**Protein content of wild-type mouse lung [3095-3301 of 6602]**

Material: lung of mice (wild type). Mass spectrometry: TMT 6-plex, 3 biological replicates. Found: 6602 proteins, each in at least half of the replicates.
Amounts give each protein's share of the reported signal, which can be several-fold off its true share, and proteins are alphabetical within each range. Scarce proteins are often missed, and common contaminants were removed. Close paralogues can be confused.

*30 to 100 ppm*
symbol	accession	name
Aaas	P58742	Aladin
Abraxas2	Q3TCJ1	BRISC complex subunit Abraxas 2
Actr1b	Q8R5C5	Beta-centractin
Acy1	Q99JW2	Aminoacylase-1
Adam17	Q9Z0F8	Disintegrin and metalloproteinase domain-containing protein 17
Adcy9	P51830	Adenylate cyclase type 9
Adipoq	Q60994	Adiponectin
Ahcyl2	Q68FL4	Putative adenosylhomocysteinase 3
Amotl1	Q9D4H4	Angiomotin-like protein 1
Anapc4	Q91W96	Anaphase-promoting complex subunit 4
Ankrd28	Q505D1	Serine/threonine-protein phosphatase 6 regulatory ankyrin repeat subunit A
Apoo	Q9DCZ4	MICOS complex subunit Mic26
Arih2	Q9Z1K6	E3 ubiquitin-protein ligase ARIH2
Armc8	Q9DBR3	Armadillo repeat-containing protein 8
Ash2l	Q91X20	Set1/Ash2 histone methyltransferase complex subunit ASH2
Asrgl1	Q8C0M9	Isoaspartyl peptidase/L-asparaginase
Atp6v1g1	Q9CR51	V-type proton ATPase subunit G 1
Bccip	Q9CWI3	BRCA2 and CDKN1A-interacting protein
Bcs1l	Q9CZP5	Mitochondrial chaperone BCS1
Bltp3b	A2RSJ4	Bridge-like lipid transfer protein family member 3B
Brd4	Q9ESU6	Bromodomain-containing protein 4
Bst2	Q8R2Q8	Bone marrow stromal antigen 2
C4b	P01029	Complement C4-B
Cand2	Q6ZQ73	Cullin-associated NEDD8-dissociated protein 2
Cenpv	Q9CXS4	Centromere protein V
Ces1f	Q91WU0	Carboxylesterase 1F
Cfdp1	O88271	Craniofacial development protein 1
Cgnl1	Q6AW69	Cingulin-like protein 1
Chchd2	Q9D1L0	Coiled-coil-helix-coiled-coil-helix domain-containing protein 2
Chmp1a	Q921W0	Charged multivesicular body protein 1a
Clec3b	P43025	Tetranectin
Clic6	Q8BHB9	Chloride intracellular channel protein 6
Cmklr1	P97468	Chemerin-like receptor 1
Cnot3	Q8K0V4	CCR4-NOT transcription complex subunit 3
Coro2b	Q8BH44	Coronin-2B
Cox6a1	P43024	Cytochrome c oxidase subunit 6A1, mitochondrial
Cpox	P36552	Oxygen-dependent coproporphyrinogen-III oxidase, mitochondrial
Ctnnd1	P30999	Catenin delta-1
Ctsf	Q9R013	Cathepsin F
Daam2	Q80U19	Disheveled-associated activator of morphogenesis 2
Dctn6	Q9WUB4	Dynactin subunit 6
Dhx36	Q8VHK9	ATP-dependent DNA/RNA helicase DHX36
Dnttip1	Q99LB0	Deoxynucleotidyltransferase terminal-interacting protein 1
Dpy30	Q99LT0	Protein dpy-30 homolog
Drosha	Q5HZJ0	Ribonuclease 3
Dtymk	P97930	Thymidylate kinase
Echdc3	Q9D7J9	Enoyl-CoA hydratase domain-containing protein 3, mitochondrial
Eif2ak4	Q9QZ05	eIF-2-alpha kinase GCN2
Eif3k	Q9DBZ5	Eukaryotic translation initiation factor 3 subunit K
Emd	O08579	Emerin
Epha2	Q03145	Ephrin type-A receptor 2
Exosc5	Q9CRA8	Exosome complex component RRP46
Exosc9	Q9JHI7	Exosome complex component RRP45
Fam177a1	Q8BR63	Protein FAM177A1
Fam76b	Q80XP8	Protein FAM76B
Fbln1	Q08879	Fibulin-1
Fdx1	P46656	Adrenodoxin, mitochondrial
Fkbp11	Q9D1M7	Peptidyl-prolyl cis-trans isomerase FKBP11
Fkbp7	O54998	Peptidyl-prolyl cis-trans isomerase FKBP7
Frmd8	Q3UFK8	FERM domain-containing protein 8
Gatm	Q9D964	Glycine amidinotransferase, mitochondrial
Gcsh	Q91WK5	Glycine cleavage system H protein, mitochondrial
Gid8	Q9D7M1	Glucose-induced degradation protein 8 homolog
Gimap8	Q75N62	GTPase IMAP family member 8
Glrx5	Q80Y14	Glutaredoxin-related protein 5, mitochondrial
Gmpr	Q9DCZ1	GMP reductase 1
Gmpr2	Q99L27	GMP reductase 2
Gna12	P27600	Guanine nucleotide-binding protein subunit alpha-12
Gne	Q91WG8	Bifunctional UDP-N-acetylglucosamine 2-epimerase/N-acetylmannosamine kinase
Gng11	P61953	Guanine nucleotide-binding protein G(I)/G(S)/G(O) subunit gamma-11
Gosr2	O35166	Golgi SNAP receptor complex member 2
Gsk3a	Q2NL51	Glycogen synthase kinase-3 alpha
Gzma	P11032	Granzyme A
H1-2	P15864	Histone H1.2
Hdac7	Q8C2B3	Histone deacetylase 7
Hnrnpa2b1	O88569	Heterogeneous nuclear ribonucleoproteins A2/B1
Hnrnpa3	Q8BG05	Heterogeneous nuclear ribonucleoprotein A3
Hspa14	Q99M31	Heat shock 70 kDa protein 14
Hspb8	Q9JK92	Heat shock protein beta-8
Idi1	P58044	Isopentenyl-diphosphate Delta-isomerase 1
Ifitm3	Q9CQW9	Interferon-induced transmembrane protein 3
Igbp1b	Q9QZ29	Immunoglobulin-binding protein 1b
Ighg2b	P01867	Immunoglobulin heavy constant gamma 2B
Ikbip	Q9DBZ1	Inhibitor of nuclear factor kappa-B kinase-interacting protein
Ilkap	Q8R0F6	Integrin-linked kinase-associated serine/threonine phosphatase 2C
Insr	P15208	Insulin receptor
Itpr2	Q9Z329	Inositol 1,4,5-trisphosphate-gated calcium channel ITPR2
Itsn2	Q9Z0R6	Intersectin-2
Kank4	Q6P9J5	KN motif and ankyrin repeat domain-containing protein 4
Kifbp	Q6ZPU9	KIF-binding protein
Kyat3	Q71RI9	Kynurenine--oxoglutarate transaminase 3
Lama3	Q61789	Laminin subunit alpha-3
Lamb3	Q61087	Laminin subunit beta-3
Lbp	Q61805	Lipopolysaccharide-binding protein
Lemd3	Q9WU40	Inner nuclear membrane protein Man1
Lgalsl	Q8VED9	Galectin-related protein
Limk2	O54785	LIM domain kinase 2
Lpl	P11152	Lipoprotein lipase
Lrp4	Q8VI56	Low-density lipoprotein receptor-related protein 4
Lsm3	P62311	U6 snRNA-associated Sm-like protein LSm3
Luzp1	Q8R4U7	Leucine zipper protein 1
Mamdc2	Q8CG85	MAM domain-containing protein 2
Map4k2	Q61161	Mitogen-activated protein kinase kinase kinase kinase 2
Map4k3	Q99JP0	Mitogen-activated protein kinase kinase kinase kinase 3
Mapkap1	Q8BKH7	Target of rapamycin complex 2 subunit MAPKAP1
Mfap1a	C0HKD8	Microfibrillar-associated protein 1A
Mmaa	Q8C7H1	Methylmalonic aciduria type A homolog, mitochondrial
Morf4l1	P60762	Mortality factor 4-like protein 1
Mri1	Q9CQT1	Methylthioribose-1-phosphate isomerase
Mrpl41	Q9CQN7	Large ribosomal subunit protein mL41
Mrps23	Q8VE22	Small ribosomal subunit protein mS23
Msh6	P54276	DNA mismatch repair protein Msh6
Mtcl1	Q3UHU5	Microtubule cross-linking factor 1
Mtmr10	Q7TPM9	Myotubularin-related protein 10
Mtmr12	Q80TA6	Myotubularin-related protein 12
Mtmr9	Q9Z2D0	Myotubularin-related protein 9
Myd88	P22366	Myeloid differentiation primary response protein MyD88
Myh11	O08638	Myosin-11
Myh8	P13542	Myosin-8
Naprt	Q8CC86	Nicotinate phosphoribosyltransferase
Ncor1	Q60974	Nuclear receptor corepressor 1
Ndrg3	Q9QYF9	Protein NDRG3
Ndufa4l2	Q4FZG9	NADH dehydrogenase [ubiquinone] 1 alpha subcomplex subunit 4-like 2
Nfkb2	Q9WTK5	Nuclear factor NF-kappa-B p100 subunit
Nfyc	P70353	Nuclear transcription factor Y subunit gamma
Nup37	Q9CWU9	Nucleoporin Nup37
Nxf1	Q99JX7	Nuclear RNA export factor 1
Ogdh	Q60597	2-oxoglutarate dehydrogenase complex component E1
Os9	Q8K2C7	Protein OS-9
Osbpl11	Q8CI95	Oxysterol-binding protein-related protein 11
Osgep	Q8BWU5	tRNA N6-adenosine threonylcarbamoyltransferase
Otud4	B2RRE7	OTU domain-containing protein 4
Otulin	Q3UCV8	Ubiquitin thioesterase otulin
P01864	P01864	Ig gamma-2A chain C region secreted form
Padi4	Q9Z183	Protein-arginine deiminase type-4
Pard3b	Q9CSB4	Partitioning defective 3 homolog B
Phactr4	Q501J7	Phosphatase and actin regulator 4
Phf2	Q9WTU0	Lysine-specific demethylase PHF2
Pid1	Q3UBG2	PTB-containing, cubilin and LRP1-interacting protein
Pisd	Q8BSF4	Phosphatidylserine decarboxylase proenzyme, mitochondrial
Plin4	O88492	Perilipin-4
Plscr3	Q9JIZ9	Phospholipid scramblase 3
Pnpla6	Q3TRM4	Patatin-like phospholipase domain-containing protein 6
Pnpla8	Q8K1N1	Calcium-independent phospholipase A2-gamma
Pnpt1	Q8K1R3	Polyribonucleotide nucleotidyltransferase 1, mitochondrial
Poldip2	Q91VA6	Polymerase delta-interacting protein 2
Polr2h	Q923G2	DNA-directed RNA polymerases I, II, and III subunit RPABC3
Ppp4c	P97470	Serine/threonine-protein phosphatase 4 catalytic subunit
Ppp4r2	Q0VGB7	Serine/threonine-protein phosphatase 4 regulatory subunit 2
Prpsap2	Q8R574	Phosphoribosyl pyrophosphate synthase-associated protein 2
Psme3ip1	Q91WE2	PSME3-interacting protein
Rab32	Q9CZE3	Ras-related protein Rab-32
Rab6b	P61294	Ras-related protein Rab-6B
Rarres2	Q9DD06	Retinoic acid receptor responder protein 2
Rbm26	Q6NZN0	RNA-binding protein 26
Rnf214	Q8BFU3	RING finger protein 214
Rnf40	Q3U319	E3 ubiquitin-protein ligase BRE1B
Safb2	Q80YR5	Scaffold attachment factor B2
Sdhc	Q9CZB0	Succinate dehydrogenase cytochrome b560 subunit, mitochondrial
Sec24a	Q3U2P1	Protein transport protein Sec24A
Selenof	Q9ERR7	Selenoprotein F
Sf3b4	Q8QZY9	Splicing factor 3B subunit 4
Sfr1	Q8BP27	Swi5-dependent recombination DNA repair protein 1 homolog
Sh2b1	Q91ZM2	SH2B adapter protein 1
Sh3pxd2a	O89032	SH3 and PX domain-containing protein 2A
Slc25a42	Q8R0Y8	Mitochondrial coenzyme A transporter SLC25A42
Slc6a14	Q9JMA9	Sodium- and chloride-dependent neutral and basic amino acid transporter B(0+)
Smarce1	O54941	SWI/SNF-related matrix-associated actin-dependent regulator of chromatin subfamily E member 1
Smpd4	Q6ZPR5	Sphingomyelin phosphodiesterase 4
Snrpc	Q62241	U1 small nuclear ribonucleoprotein C
Snta1	Q61234	Alpha-1-syntrophin
Snx17	Q8BVL3	Sorting nexin-17
Sp100	O35892	Nuclear autoantigen Sp-100
Sptan1	P16546	Spectrin alpha chain, non-erythrocytic 1
Ssbp1	Q9CYR0	Single-stranded DNA-binding protein, mitochondrial
Sult1d1	Q3UZZ6	Sulfotransferase 1 family member D1
Syngr2	O55101	Synaptogyrin-2
Tanc1	Q0VGY8	Protein TANC1
Thoc3	Q8VE80	THO complex subunit 3
Timp3	P39876	Metalloproteinase inhibitor 3
Tmem119	Q8R138	Transmembrane protein 119
Tmem14c	Q9CQN6	Transmembrane protein 14C
Tmem30a	Q8VEK0	Cell cycle control protein 50A
Tmod1	P49813	Tropomodulin-1
Tpm2	P58774	Tropomyosin beta chain
Trappc2l	Q9JME7	Trafficking protein particle complex subunit 2-like protein
Trim56	Q80VI1	E3 ubiquitin-protein ligase TRIM56
Trpc6	Q61143	Short transient receptor potential channel 6
Ttc1	Q91Z38	Tetratricopeptide repeat protein 1
Ttc9	Q3V038	Tetratricopeptide repeat protein 9A
Ubap1	Q8BH48	Ubiquitin-associated protein 1
Ube2d3	P61079	Ubiquitin-conjugating enzyme E2 D3
Ube2l6	Q9QZU9	Ubiquitin/ISG15-conjugating enzyme E2 L6
Ube3c	Q80U95	Ubiquitin-protein ligase E3C
Ubl3	Q9Z2M6	Ubiquitin-like protein 3
Use1	Q9CQ56	Vesicle transport protein USE1
Usp24	B1AY13	Ubiquitin carboxyl-terminal hydrolase 24
Usp25	P57080	Ubiquitin carboxyl-terminal hydrolase 25
Vcpip1	Q8CDG3	Deubiquitinating protein VCPIP1
Vnn1	Q9Z0K8	Pantetheinase
Vps33a	Q9D2N9	Vacuolar protein sorting-associated protein 33A
Wdr18	Q4VBE8	WD repeat-containing protein 18
Wdr45b	Q9CR39	WD repeat domain phosphoinositide-interacting protein 3
Yipf4	Q8C407	Protein YIPF4
Zbtb20	Q8K0L9	Zinc finger and BTB domain-containing protein 20
Zc3h11a	Q6NZF1	Zinc finger CCCH domain-containing protein 11A
Zcchc8	Q9CYA6	Zinc finger CCHC domain-containing protein 8